# Caenorhabditis elegans CELE_F33H2.2 (Protein FAM91A1) [O62219]

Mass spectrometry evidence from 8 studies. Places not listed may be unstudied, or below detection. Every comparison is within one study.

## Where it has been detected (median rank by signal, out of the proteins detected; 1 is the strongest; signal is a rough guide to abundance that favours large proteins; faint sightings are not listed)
  young adult — no. 2500 of 5400 (1 study)
  whole animal — no. 2300 of 4300 (1 study)
  whole organism — no. 3100 of 5200 (2 studies)
  whole body — no. 3100 of 4900 (2 studies, 3000 to 3200)

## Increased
  ufd-3 mutant vs wild type — whole Caenorhabditis elegans worms — 1.6-fold (n=3)

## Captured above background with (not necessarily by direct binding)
  GCN-1 pull-down vs N2 control — GFP-Trap pull-downs from Caenorhabditis elegans — quantified only in GCN-1 IP (n=3)